Title: Macaca fascicularis Sorbitol dehydrogenase (SORD) [Q4R639]

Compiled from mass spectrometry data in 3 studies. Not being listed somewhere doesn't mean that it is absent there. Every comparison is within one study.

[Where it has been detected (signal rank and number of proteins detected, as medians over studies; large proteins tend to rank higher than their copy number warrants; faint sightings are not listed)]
- liver [rank 46 of 4300 (1 study)]
- sperm [rank 57 of 1500 (1 study)]
- spinal cord [rank 540 of 5200 (1 study)]
- cerebral cortex [rank 2000 of 5300 (1 study)]